## Anopheles gambiae eIF3-S4 (Eukaryotic translation initiation factor 3 subunit G) [Q7QJV0]

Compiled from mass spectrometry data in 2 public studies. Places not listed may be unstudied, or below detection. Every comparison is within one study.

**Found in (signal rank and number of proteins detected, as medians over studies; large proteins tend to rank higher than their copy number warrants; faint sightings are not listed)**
• Ag55 cells (Anopheles gambiae with Autographa californica multiple nucleopolyhedrovirus)	#540 of 1300 (1 study)
• salivary gland (Anopheles gambiae with Plasmodium berghei)	#910 of 3000 (1 study)
• salivary gland	#850 of 2600 (1 study)